# Ube2v1l1 (Ubiquitin conjugating enzyme E2 V1), Rattus norvegicus [A0ABK0LZ33]

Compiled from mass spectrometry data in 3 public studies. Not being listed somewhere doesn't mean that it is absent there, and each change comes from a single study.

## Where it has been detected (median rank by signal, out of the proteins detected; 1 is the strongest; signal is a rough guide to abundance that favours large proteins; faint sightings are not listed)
- INS-1E cells: rank 590 of 6300 (2 studies, 430 to 750)
- retina: rank 150 of 350 (1 study)

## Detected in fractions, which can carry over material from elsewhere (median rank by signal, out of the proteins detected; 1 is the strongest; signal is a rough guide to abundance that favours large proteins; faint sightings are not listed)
- INS-1E cells, cytoplasm: rank 120 of 6800 (1 study)

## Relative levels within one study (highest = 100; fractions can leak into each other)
- fractions of INS-1E cells: cytoplasm 100, whole 23, membranes 2, nucleus 1

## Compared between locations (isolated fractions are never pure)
- cytoplasm vs total lysate [Rattus norvegicus INS-1E cells]: 3.1x higher (n=3)
- membrane fraction vs total lysate [Rattus norvegicus INS-1E cells]: 15x lower (n=3)
- nucleus vs total lysate [Rattus norvegicus INS-1E cells]: 27x lower (n=3)